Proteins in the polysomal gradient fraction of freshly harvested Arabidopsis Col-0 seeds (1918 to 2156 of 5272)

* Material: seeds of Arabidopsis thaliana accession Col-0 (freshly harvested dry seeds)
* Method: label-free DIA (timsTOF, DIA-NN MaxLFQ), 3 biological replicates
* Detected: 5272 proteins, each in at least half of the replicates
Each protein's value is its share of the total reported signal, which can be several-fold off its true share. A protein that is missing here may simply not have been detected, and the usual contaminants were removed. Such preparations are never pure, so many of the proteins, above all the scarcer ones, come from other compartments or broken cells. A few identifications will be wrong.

| Gene name | Protein id | Protein name | Share (ppm) | Seen in | Usual location |
| --- | --- | --- | --- | --- | --- |
| PRP19B | O22785 | Pre-mRNA-processing factor 19 homolog 2 | 57 | 3/3 | nucleus |
| At4g32130 | Q8VY97 | ER membrane protein complex subunit 7 homolog | 57 | 2/3 | membrane |
| At5g51830 | Q9FLH8 | Probable fructokinase-7 | 57 | 3/3 |  |
| RPS19 | P39697 | Small ribosomal subunit protein uS19m | 57 | 3/3 | mitochondrion |
| CYP89A2 | Q42602 | Cytochrome P450 89A2 | 56 | 3/3 | membrane |
| TML | Q9FKM4 | At5g57460 | 56 | 3/3 |  |
| MOS11 | Q9LZ08 | Protein MODIFIER OF SNC1 11 | 56 | 3/3 | nucleus and nucleoplasm |
| GRXC2 | Q9FNE2 | Glutaredoxin-C2 | 56 | 3/3 | cytoplasm |
| FMT | F4J5S1 | Clustered mitochondria protein | 56 | 3/3 | cytoplasm |
| SKS2 | Q9FHN6 | Monocopper oxidase-like protein SKS2 | 56 | 3/3 | cell membrane |
| At3g27570 | F4IWK4 | Sucrase/ferredoxin-like family protein | 56 | 3/3 |  |
| ARP4 | Q84M92 | Actin-related protein 4 | 56 | 3/3 | nucleus and cytoplasm |
| STKL1 | Q8LG05 | Transcription factor STKL1 | 56 | 3/3 | nucleus |
| RUS1 | Q7X6P3 | Protein root UVB sensitive 1, chloroplastic | 56 | 3/3 | plastid and chloroplast |
| TRAPPC8 | F4KCR0 | Tetratricopeptide repeat (TPR)-like superfamily protein | 56 | 3/3 |  |
| At2g38465 | Q8S8P4 | Expressed protein | 56 | 3/3 |  |
| HNL | Q9LFT6 | Alpha-hydroxynitrile lyase | 56 | 3/3 |  |
| CSP41B | Q9SA52 | Chloroplast stem-loop binding protein of 41 kDa b, chloroplastic | 56 | 3/3 | plastid and chloroplast |
| At4g26910/At5g55070 | Q8H107 | Dihydrolipoyllysine-residue succinyltransferase component of 2-oxoglutarate dehydrogenase complex 2, mitochondrial | 56 | 3/3 | mitochondrion |
| EMB2731 | Q9FG71 | ER membrane protein complex subunit 8/9 homolog | 56 | 3/3 |  |
| At2g35410 | O82299 | Putative chloroplast RNA binding protein | 56 | 2/3 |  |
| DHAD | Q9LIR4 | Dihydroxy-acid dehydratase, chloroplastic | 56 | 3/3 | plastid and chloroplast |
| CATHB1/CATHB2 | F4HVZ1 | Cathepsin B-like protease 1 | 56 | 3/3 |  |
| At3g08960 | F4IYK6 | ARM repeat superfamily protein | 56 | 3/3 |  |
| MQJ2.6 | Q9FGH3 | Cinnamoyl-CoA reductase-like protein | 56 | 3/3 |  |
| At2g25280 | Q9SIR5 | AmmeMemoRadiSam system protein B | 56 | 3/3 |  |
| ALPHAC-AD/ALPHA-ADR | Q8LPK4 | AP-2 complex subunit alpha-2 | 55 | 3/3 | membrane and coated pit |
| ROG2 | F4JXM9 | Trafficking protein particle complex subunit-like protein | 55 | 3/3 |  |
| At4g27720 | Q9C5R0 | Molybdate-anion transporter | 55 | 3/3 |  |
| IIL1 | Q94AR8 | 3-isopropylmalate dehydratase large subunit, chloroplastic | 55 | 3/3 | plastid and chloroplast |
| F17O14.7 | Q9C9Z6 | AT3g08600/F17O14_7 | 55 | 3/3 |  |
| ADNT1 | O04619 | Mitochondrial adenine nucleotide transporter ADNT1 | 55 | 3/3 | mitochondrion |
| 4CLL7 | Q9M0X9 | 4-coumarate--CoA ligase-like 7 | 55 | 3/3 | peroxisome |
| LGALDH | O81884 | L-galactose dehydrogenase | 55 | 3/3 |  |
| At2g10940 | Q9SKI0 | At2g10940/F15K19.1 | 55 | 3/3 |  |
| BLP3 | Q93W03 | AT3g56130/F18O21_90 | 55 | 3/3 |  |
| PRP39 | F4I448 |  | 55 | 3/3 |  |
| DCP2 | Q8GW31 | mRNA-decapping enzyme subunit 2 | 55 | 3/3 | cytoplasm and p-body |
| CBSDUFCH2/CBSDUFCH1 | Q84R21 | DUF21 domain-containing protein At1g55930, chloroplastic | 55 | 3/3 | plastid and chloroplast |
| CPSF160 | Q9FGR0 | Cleavage and polyadenylation specificity factor subunit 1 | 55 | 3/3 | nucleus |
| FPGS1 | F4K2A1 | Folylpolyglutamate synthase | 55 | 3/3 | plastid and chloroplast |
| XTH11 | Q9SMP1 | Probable xyloglucan endotransglucosylase/hydrolase protein 11 | 55 | 3/3 | secreted and cell wall |
| SCS | Q9T0I9 | Calcium-binding EF-hand family protein | 55 | 3/3 |  |
| KIN10 | Q38997 | SNF1-related protein kinase catalytic subunit alpha KIN10 | 55 | 3/3 | plastid and chloroplast |
| FOX3 | Q9FZC6 | Berberine bridge enzyme-like 5 | 55 | 3/3 | secreted and cell wall |
| PLT6 | Q8GXR2 | Probable polyol transporter 6 | 55 | 3/3 | membrane |
| SSU1 | Q9ZW85 | 3-isopropylmalate dehydratase small subunit 1 | 54 | 3/3 | plastid and chloroplast |
| GOLS2 | Q9FXB2 | Galactinol synthase 2 | 54 | 3/3 | cytoplasm |
| At5g23400 | Q9FHL8 | Disease resistance protein-like | 54 | 3/3 |  |
| OSCA2.3 | Q8GUH7 | Hyperosmolality-gated Ca2+ permeable channel 2.3 | 54 | 3/3 | membrane |
| EXA1 | Q9FMM3 | Protein ESSENTIAL FOR POTEXVIRUS ACCUMULATION 1 | 54 | 3/3 | cytoplasm and cytosol |
| RPN5A | Q9FIB6 | 26S proteasome non-ATPase regulatory subunit 12 homolog A | 54 | 3/3 | cytoplasm and nucleus |
| DEX1 | F4IYM4 | Protein DEFECTIVE IN EXINE FORMATION 1 | 54 | 3/3 | cell membrane |
| CLSC5 | Q8RWB7 | Probable methyltransferase At1g29790 | 54 | 3/3 | Golgi |
| F9F8.12 | Q9SRL6 | Outer membrane OMP85 family protein | 54 | 3/3 |  |
| CUL4 | Q8LGH4 | Cullin-4 | 54 | 3/3 | nucleus |
| DPL1 | Q9C509 | Sphingosine-1-phosphate lyase | 54 | 3/3 | endoplasmic reticulum |
| RER1C | Q9ZWI7 | Protein RER1C | 54 | 2/3 | membrane |
| RHD3 | P93042 | Protein ROOT HAIR DEFECTIVE 3 | 54 | 3/3 | endoplasmic reticulum and Golgi |
| F8D20.260 | O81806 | At4g35750 | 54 | 2/3 |  |
| FAB2 | O22832 | Stearoyl-[acyl-carrier-protein] 9-desaturase 7, chloroplastic | 54 | 3/3 | plastid and chloroplast |
| At1g18700 | A0A1P8AM23 | DNAJ heat shock N-terminal domain-containing protein | 54 | 2/3 |  |
| At5g59250 | Q0WWW9 | D-xylose-proton symporter-like 3, chloroplastic | 53 | 3/3 | plastid and chloroplast |
| At1g09870 | Q941B2 | Multiple inositol polyphosphate phosphatase 1 | 53 | 3/3 |  |
| FIM1 | Q7G188 | Fimbrin-1 | 53 | 3/3 | cytoplasm and cytoskeleton |
| IQD31 | Q8L4D8 | Protein IQ-DOMAIN 31 | 53 | 3/3 | nucleus and cytoplasm |
| SCPL5 | Q9CAU2 | Serine carboxypeptidase-like 5 | 53 | 2/3 | secreted |
| At1g72340 | A0A1P8AVS2 | Translation initiation factor eIF2B subunit alpha | 53 | 3/3 |  |
| CYN | O22683 | Cyanate hydratase | 53 | 3/3 |  |
| RHIP1 | Q84K90 | RGS1-HXK1-interacting protein 1 | 53 | 3/3 |  |
| BOB1 | Q9LV09 | Protein BOBBER 1 | 53 | 3/3 | cytoplasm and cytoplasmic granule |
| GGAT1/GGAT2 | Q9LR30 | Glutamate--glyoxylate aminotransferase 1 | 53 | 3/3 | peroxisome |
| At1g07210 | Q9LML3 | Small ribosomal subunit protein bS18c | 53 | 3/3 |  |
| EXL3 | Q9FHM9 | Protein EXORDIUM-like 3 | 53 | 2/3 | secreted and extracellular space |
| RABE1C | P28186 | Ras-related protein RABE1c | 53 | 3/3 | Golgi and cell membrane |
| At3g15710 | Q9LW08 | signal peptidase I | 53 | 3/3 |  |
| NUP155 | F4HXV6 | Nuclear pore complex protein NUP155 | 53 | 3/3 | nucleus and nuclear pore complex |
| RPN3B | Q9LQR8 | 26S proteasome non-ATPase regulatory subunit 3 homolog B | 53 | 3/3 |  |
| At5g47030 | Q96252 | ATP synthase subunit delta', mitochondrial | 53 | 3/3 | mitochondrion |
| CLPB3 | Q9LF37 | Chaperone protein ClpB3, chloroplastic | 52 | 3/3 | plastid and chloroplast |
| At3g27200 | Q8VY59 | At3g27200 | 52 | 3/3 |  |
| AKHSDH2 | O81852 | Bifunctional aspartokinase/homoserine dehydrogenase 2, chloroplastic | 52 | 3/3 | plastid and chloroplast |
| At3g02760 | F4IYF8 | Histidine--tRNA ligase, cytoplasmic | 52 | 3/3 | cytoplasm and cytosol |
| GLL23 | Q8W4H8 | Inactive GDSL esterase/lipase-like protein 23 | 52 | 3/3 | endoplasmic reticulum |
| At5g58090 | Q93Z08 | Glucan endo-1,3-beta-glucosidase 6 | 52 | 3/3 | cell membrane |
| NSP4/NSP1 | O04316 | Thiohydroximate-O-sulfate sulfur/sulfate-lyase (nitrile-forming) NSP4 | 52 | 3/3 |  |
| FKBP15-1 | Q38935 | Peptidyl-prolyl cis-trans isomerase FKBP15-1 | 52 | 3/3 | endoplasmic reticulum |
| At1g21680 | Q9XI10 | DPP6 N-terminal domain-like protein | 52 | 3/3 |  |
| GLU2 | Q9T0P4 | Ferredoxin-dependent glutamate synthase 2, chloroplastic | 52 | 3/3 | plastid and chloroplast |
| SETH5 | F4JHM9 | Transducin family protein / WD-40 repeat family protein | 52 | 3/3 |  |
| SKS6 | F4I7X1 | SKU5-similar 6 | 52 | 3/3 |  |
| SEC23B | Q8H0S3 | Protein transport protein SEC23 B | 52 | 3/3 | cytoplasmic vesicle and copii-coated vesicle membrane |
| At2g47710 | O82240 | Adenine nucleotide alpha hydrolases-like superfamily protein | 52 | 3/3 |  |
| At4g01130 | Q9M153 | GDSL esterase/lipase At4g01130 | 52 | 3/3 | secreted |
| GLPK | Q9M8L4 | Glycerol kinase | 52 | 3/3 | cytoplasm and cytosol |
| SPP2 | Q9SJ66 | Probable sucrose-phosphatase 2 | 52 | 3/3 |  |
| CCT2 | Q940P8 | T-complex protein 1 subunit beta | 52 | 3/3 | cytoplasm |
| FTSH12 | Q9SAJ3 | ATP-dependent zinc metalloprotease FTSH 12, chloroplastic | 51 | 3/3 | plastid and chloroplast |
| At1g18180 | F4IAN4 | 3-oxo-5-alpha-steroid 4-dehydrogenase (DUF1295) | 51 | 3/3 |  |
| MFP1 | Q9LW85 | MAR-binding filament-like protein 1 | 51 | 3/3 | plastid and chloroplast |
| SDF2 | Q93ZE8 | Stromal cell-derived factor 2-like protein | 51 | 3/3 | endoplasmic reticulum |
| IMK3 | C0LGP9 | Probable leucine-rich repeat receptor-like protein kinase IMK3 | 51 | 3/3 | cell membrane |
| At4g39280 | Q9T034 | Phenylalanine--tRNA ligase alpha subunit, cytoplasmic | 51 | 3/3 | cytoplasm and cytosol |
| FTIP3 | Q9M2R0 | FT-interacting protein 3 | 51 | 3/3 | endoplasmic reticulum and cytoplasm |
| COG1 | Q9FFF3 | Conserved oligomeric Golgi complex subunit 1 | 51 | 3/3 | Golgi |
| RAD23D | Q84L30 | Ubiquitin receptor RAD23d | 51 | 3/3 | nucleus and cytoplasm |
| ENODL13 | Q8LC95 | Early nodulin-like protein 13 | 51 | 3/3 | cell membrane |
| At3g03305 | Q0WVZ1 | Putative metallophosphoesterase At3g03305 | 51 | 3/3 | membrane |
| At1g16790 | Q6NQG3 | At1g16790 | 51 | 3/3 |  |
| SIA1 | Q8VZJ0 | Sialyltransferase-like protein 1 | 51 | 3/3 | Golgi |
| At3g06170 | Q494Q0 | At3g06170 | 51 | 3/3 |  |
| DTX24 | F4J158 | Protein DETOXIFICATION 24 | 51 | 2/3 | membrane |
| PHB6 | Q9SIL6 | Prohibitin-6, mitochondrial | 51 | 3/3 | mitochondrion |
| At5g14430 | Q8VZV7 | Probable methyltransferase PMT9 | 51 | 3/3 | Golgi |
| VDAC4 | Q9FKM2 | Mitochondrial outer membrane protein porin 4 | 51 | 3/3 | cell membrane and mitochondrion |
| T12C14_70 | Q9LZQ3 | Heme binding protein | 51 | 3/3 |  |
| At2g01410 | Q9ZNQ5 | NHL domain-containing protein | 51 | 3/3 |  |
| At5g37475 | Q8GRX2 | Eukaryotic translation initiation factor 3 subunit J | 51 | 3/3 |  |
| HSP90-5 | Q9SIF2 | Heat shock protein 90-5, chloroplastic | 50 | 3/3 | plastid and chloroplast |
| XDH1 | Q8GUQ8 | Xanthine dehydrogenase 1 | 50 | 3/3 |  |
| At3g02900 | F4IYH7 | Low-density receptor-like protein | 50 | 3/3 |  |
| CPK15/CPK21 | O49717 | Calcium-dependent protein kinase 15 | 50 | 2/3 | membrane |
| FAX1 | Q93V66 | Protein FATTY ACID EXPORT 1, chloroplastic | 50 | 3/3 | plastid and chloroplast |
| At5g27470 | Q39230 | Serine--tRNA ligase, cytoplasmic | 50 | 3/3 | cytoplasm and cytosol |
| CALS10 | Q9SJM0 | Callose synthase 10 | 50 | 3/3 | cell membrane |
| At5g19860 | Q7XA63 | At5g19860 | 50 | 3/3 |  |
| DHAPRD | Q9SCX9 | Glycerol-3-phosphate dehydrogenase [NAD(+)] 1, chloroplastic | 50 | 3/3 | plastid and chloroplast |
| AAE1 | F4HUK6 | Butanoate--CoA ligase AAE1 | 50 | 3/3 | peroxisome |
| CYP76C1 | O64636 | Cytochrome P450 76C1 | 50 | 3/3 | membrane |
| At1g22510 | F4I1E4 | E3 ubiquitin-protein ligase RNF170-like protein (DUF 1232) | 50 | 3/3 |  |
| PP2AA3 | Q38951 | Serine/threonine-protein phosphatase 2A 65 kDa regulatory subunit A gamma isoform | 50 | 3/3 | cytoplasm and cytosol |
| F20M13.200 | Q93YN6 | Choline transporter-like protein | 50 | 3/3 |  |
| At2g38000 | Q9SH87 | Chaperone protein dnaJ-like protein | 50 | 3/3 |  |
| PEX2 | Q9CA86 | Peroxisome biogenesis protein 2 | 50 | 3/3 | peroxisome |
| GRF7 | Q96300 | 14-3-3-like protein GF14 nu | 50 | 3/3 | nucleus and cytoplasm |
| At1g64880 | Q6GKU7 | At1g64880 | 50 | 3/3 |  |
| F2A19.140 | Q9M314 | AT3g61540/F2A19_140 | 50 | 3/3 |  |
| FQR1 | Q9LSQ5 | NAD(P)H dehydrogenase (quinone) FQR1 | 50 | 3/3 | cell membrane |
| RABC1 | O23657 | Ras-related protein RABC1 | 50 | 3/3 | cell membrane |
| HXK2 | P93834 | Hexokinase-2 | 49 | 3/3 | mitochondrion |
| At2g44310 | O64866 | Calcium-binding EF-hand family protein | 49 | 3/3 |  |
| MRF1 | Q94BR1 | MA3 DOMAIN-CONTAINING TRANSLATION REGULATORY FACTOR 1 | 49 | 3/3 | nucleus and cytoplasm |
| GRF4 | P46077 | 14-3-3-like protein GF14 phi | 49 | 3/3 | nucleus and cytoplasm |
| NOT1 | F4HVV6 | Transcription regulator | 49 | 3/3 |  |
| At2g01630 | Q9ZU91 | Glucan endo-1,3-beta-glucosidase 3 | 49 | 3/3 | cell membrane |
| RPN2B | Q9MAT0 | 26S proteasome non-ATPase regulatory subunit 1 homolog B | 49 | 3/3 |  |
| MOCS2 | O22827 | Molybdopterin synthase catalytic subunit | 49 | 2/3 | cytoplasm |
| RLK902 | Q9LVI6 | Probable inactive receptor kinase RLK902 | 49 | 3/3 | cell membrane |
| AAE13 | Q8H151 | Malonate--CoA ligase | 49 | 3/3 | cytoplasm and nucleus |
| PREP2/PREP1 | Q8VY06 | Presequence protease 2, chloroplastic/mitochondrial | 49 | 3/3 | plastid and chloroplast |
| At5g24970 | F4KIL1 | Protein kinase superfamily protein | 49 | 3/3 |  |
| FATA | Q42561 | Oleoyl-acyl carrier protein thioesterase 1, chloroplastic | 49 | 3/3 | plastid and chloroplast |
| METK3 | Q9SJL8 | S-adenosylmethionine synthase 3 | 49 | 3/3 | cytoplasm |
| BCA1 | P27140 | Beta carbonic anhydrase 1, chloroplastic | 49 | 2/3 | plastid and chloroplast |
| At5g22810 | Q9FFC6 | GDSL esterase/lipase At5g22810 | 49 | 3/3 | secreted |
| LSM2 | Q1H595 | Sm-like protein LSM2 | 49 | 3/3 | cytoplasm and nucleus |
| At5g21060 | F4K6Y8 | Homoserine dehydrogenase | 49 | 3/3 |  |
| COG4 | Q8L838 | Conserved oligomeric Golgi complex subunit 4 | 49 | 3/3 | Golgi |
| STT3B | Q9FX21 | Dolichyl-diphosphooligosaccharide--protein glycosyltransferase subunit STT3B | 49 | 3/3 | endoplasmic reticulum |
| TMN4 | Q9FHT4 | Transmembrane 9 superfamily member 4 | 49 | 3/3 | endosome membrane and Golgi |
| At5g13360 | F4K2J2 | Auxin-responsive GH3 family protein | 49 | 3/3 |  |
| ECA3 | Q9SY55 | Calcium-transporting ATPase 3, endoplasmic reticulum-type | 49 | 3/3 | Golgi and endosome membrane |
| At5g53270/At5g53260 | Q9FK14 | Late embryogenesis abundant protein 50 | 49 | 2/3 | cytoplasm and nucleus |
| PIP1-2 | Q06611 | Aquaporin PIP1-2 | 49 | 3/3 | cell membrane |
| MRF3 | Q8W4Q4 | MA3 DOMAIN-CONTAINING TRANSLATION REGULATORY FACTOR 3 | 49 | 3/3 | nucleus and cytoplasm |
| RER2 | Q9C9Z3 | Protein RETICULATA-RELATED 2, chloroplastic | 49 | 3/3 | plastid and chloroplast |
| NRP2/NRP1 | Q8LC68 | NAP1-related protein 2 | 48 | 3/3 | cytoplasm and nucleus |
| GLDP1 | Q94B78 | Glycine dehydrogenase (decarboxylating) 1, mitochondrial | 48 | 3/3 | mitochondrion |
| APC3 | Q9LY28 | Calcium-dependent mitochondrial ATP-magnesium/phosphate carrier protein 3 | 48 | 3/3 | mitochondrion |
| EMB1923 | Q9M0I6 | At4g28210 | 48 | 3/3 |  |
| GAUT7 | Q9ZVI7 | Probable galacturonosyltransferase 7 | 48 | 3/3 | Golgi |
| DHQS | Q8VYV7 | 3-dehydroquinate synthase, chloroplastic | 48 | 3/3 | plastid and chloroplast |
| ITPK4 | O80568 | Inositol 1,3,4-trisphosphate 5/6-kinase 4 | 48 | 3/3 |  |
| F2N1.39-01 | Q9M159 | Chitinase domain-containing protein 1 | 48 | 3/3 |  |
| PPL1 | P82538 | PsbP-like protein 1, chloroplastic | 48 | 3/3 | plastid and chloroplast |
| At1g20970 | F4HWC3 | Calponin-like domain protein | 48 | 3/3 |  |
| AK1 | Q9LYU8 | Aspartokinase 1, chloroplastic | 48 | 2/3 | plastid and chloroplast |
| SCPL45 | Q93Y09 | Serine carboxypeptidase-like 45 | 48 | 3/3 | secreted |
| F21O3.3 | Q9SRT4 | glucan endo-1,3-beta-D-glucosidase | 48 | 3/3 |  |
| PHOS34 | Q8L4N1 | Universal stress protein PHOS34 | 48 | 3/3 | plastid and chloroplast |
| SQS1 | P53799 | Squalene synthase 1 | 48 | 2/3 | endoplasmic reticulum |
| rps2 | P56797 | Small ribosomal subunit protein uS2c | 48 | 3/3 | plastid and chloroplast |
| At5g17610 | Q67Y04 | At5g17610 | 48 | 3/3 |  |
| NERD | Q9SIV5 | Zinc finger CCCH domain-containing protein 19 | 48 | 3/3 | nucleus |
| HBP1 | Q9SHG8 | At1g17100 | 48 | 3/3 |  |
| LPCAT2 | Q9CAN8 | Lysophospholipid acyltransferase 2 | 48 | 3/3 | endoplasmic reticulum |
| NHL3 | Q9FNH6 | NDR1/HIN1-like protein 3 | 48 | 3/3 | cell membrane |
| CLPD | P42762 | Chaperone protein ClpD, chloroplastic | 48 | 3/3 | plastid and chloroplast |
| HSP70-2 | P22954 | Heat shock 70 kDa protein 2 | 48 | 3/3 | cytoplasm and cytosol |
| SMP1 | Q9LE44 | SEED MATURATION PROTEIN 1 | 48 | 2/3 |  |
| At5g27970 | F4K5S0 | ARM repeat superfamily protein | 48 | 3/3 |  |
| PAB | Q94JY0 | Protein IN CHLOROPLAST ATPASE BIOGENESIS, chloroplastic | 47 | 3/3 | plastid and chloroplast |
| RIDA | Q94JQ4 | Reactive Intermediate Deaminase A, chloroplastic | 47 | 3/3 | plastid and chloroplast |
| BXL6 | Q9LXA8 | Probable beta-D-xylosidase 6 | 47 | 3/3 | secreted and extracellular space |
| At1g69340 | Q94JV1 | Appr-1-p processing enzyme family protein | 47 | 3/3 |  |
| EIF4B3 | Q9SZP8 | Eukaryotic translation initiation factor 4B3 | 47 | 3/3 | nucleus |
| CDS4 | Q94A03 | Phosphatidate cytidylyltransferase 4, chloroplastic | 47 | 3/3 | plastid and chloroplast |
| SSL4 | Q9SD07 | Protein STRICTOSIDINE SYNTHASE-LIKE 4 | 47 | 3/3 | vacuole |
| At3g12880 | Q9LJX2 | Plant invertase/pectin methylesterase inhibitor superfamily protein | 47 | 3/3 |  |
| PIRL8 | Q8RWE5 | Plant intracellular Ras-group-related LRR protein 8 | 47 | 3/3 |  |
| VPS3 | F4I312 | Vacuolar sorting protein 3 | 47 | 3/3 | endosome membrane and cytoplasm |
| FTSH3 | Q84WU8 | ATP-dependent zinc metalloprotease FTSH 3, mitochondrial | 47 | 3/3 | mitochondrion |
| PEPR1 | Q9SSL9 | Leucine-rich repeat receptor-like protein kinase PEPR1 | 47 | 3/3 | cell membrane |
| At4g24830 | Q9SZX3 | Argininosuccinate synthase, chloroplastic | 47 | 3/3 | plastid and chloroplast |
| S-ACP-DES5 | Q9M879 | Stearoyl-[acyl-carrier-protein] 9-desaturase 5, chloroplastic | 47 | 3/3 | plastid and chloroplast |
| AHL11 | Q8L7L5 | AT-hook motif nuclear-localized protein 11 | 47 | 3/3 | nucleus |
| HDA19 | O22446 | Histone deacetylase 19 | 47 | 3/3 | nucleus |
| ABCC4 | Q7DM58 | ABC transporter C family member 4 | 47 | 3/3 | cell membrane and vacuole |
| CPEFG | Q9SI75 | Elongation factor G, chloroplastic | 47 | 3/3 | plastid and chloroplast |
| EIF2 | O64490 | protein-synthesizing GTPase | 47 | 3/3 |  |
| At2g38710 | Q9ZVJ2 | Uncharacterized protein At2g38710 | 47 | 3/3 |  |
| At1g73240 | Q8LAF4 | Nucleoporin protein Ndc1-Nup protein | 47 | 3/3 |  |
| DAP1 | Q9LST0 | AT5g60160/f15l12_20 | 47 | 3/3 |  |
| SEC15B | F4JHH5 | Exocyst complex component SEC15B | 47 | 3/3 | cytoplasm and cytosol |
| HRD3B/HRD3A | Q9C6B6 | ERAD-associated E3 ubiquitin-protein ligase component HRD3B | 46 | 3/3 |  |
| RIQ1 | Q9SD79 | Wiskott-aldrich syndrome family protein, putative (DUF1118) | 46 | 3/3 |  |
| NAT3 | Q8GZD4 | Nucleobase-ascorbate transporter 3 | 46 | 3/3 | membrane |
| DRG1 | Q9LQK0 | Developmentally-regulated G-protein 1 | 46 | 3/3 | cytoplasmic vesicle and cytoplasm |
| HLB1 | Q9FHY8 | Protein HLB1 | 46 | 3/3 | cytoplasm and endomembrane system |
| At4g27120 | Q94C53 | DDRGK domain-containing protein 1 | 46 | 3/3 | endoplasmic reticulum |
| AAPT1 | O82567 | Choline/ethanolaminephosphotransferase 1 | 46 | 2/3 | membrane |
| PGL3 | Q84WW2 | 6-phosphogluconolactonase 3, chloroplastic | 46 | 3/3 | plastid and chloroplast |
| ATR1 | Q9SB48 | NADPH--cytochrome P450 reductase 1 | 46 | 3/3 | endoplasmic reticulum |
| F1P2.180 | Q9SN75 | Phosphatidate cytidylyltransferase, mitochondrial | 46 | 3/3 |  |
| MTERF13 | O80704 | At1g61990/F8K4_18 | 46 | 3/3 |  |
| HMGB2/HMGB3 | O49596 | High mobility group B protein 2 | 46 | 3/3 | nucleus and cytoplasm |
| At1g56140 | C0LGH3 | Probable LRR receptor-like serine/threonine-protein kinase At1g56140 | 46 | 3/3 | membrane |
| BIP3 | Q8H1B3 | Heat shock 70 kDa protein BIP3 | 46 | 3/3 | endoplasmic reticulum and nucleus |
| At3g56820 | Q94EG4 | AT3g56820/T8M16_150 | 46 | 3/3 |  |
| BGLU15 | O64879 | Beta-glucosidase 15 | 46 | 3/3 | secreted and extracellular space |
| PAP10 | Q8W4F1 | Probable plastid-lipid-associated protein 10, chloroplastic | 46 | 3/3 | plastid and chloroplast |
| At2g40980 | Q9SLM4 | Protein kinase superfamily protein | 46 | 3/3 |  |
| UGT90A1 | Q9ZVX4 | UDP-glycosyltransferase 90A1 | 45 | 3/3 |  |
| SDR3c | O80714 | Short-chain dehydrogenase reductase 3c | 45 | 3/3 |  |
| MNS1 | Q9C512 | Mannosyl-oligosaccharide 1,2-alpha-mannosidase MNS1 | 45 | 3/3 | Golgi |
| SPPL4 | Q0WMJ8 | Signal peptide peptidase-like 4 | 45 | 3/3 | endosome membrane |
| COG3 | F4HQ84 | Conserved oligomeric Golgi complex subunit 3 | 45 | 3/3 | Golgi |
| SHM2 | Q94C74 | Serine hydroxymethyltransferase 2, mitochondrial | 45 | 3/3 | mitochondrion |
| At1g67300 | Q9FYG3 | Probable plastidic glucose transporter 2 | 45 | 3/3 | plastid and chloroplast |